PTPN21 (protein tyrosine phosphatase, non-receptor type 21), Sus scrofa

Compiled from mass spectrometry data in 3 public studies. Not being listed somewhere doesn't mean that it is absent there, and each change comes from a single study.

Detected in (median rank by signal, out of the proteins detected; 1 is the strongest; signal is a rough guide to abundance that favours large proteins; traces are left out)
  pancreas  no. 1400 of 6900 (1 study)
  right ventricle  no. 2700 of 5000 (1 study)
  right atrium  no. 2900 of 5200 (1 study)
  left atrium  no. 2900 of 5200 (1 study)
  left ventricle  no. 2900 of 5000 (1 study)
  anterior pituitary cells  no. 3800 of 6400 (1 study)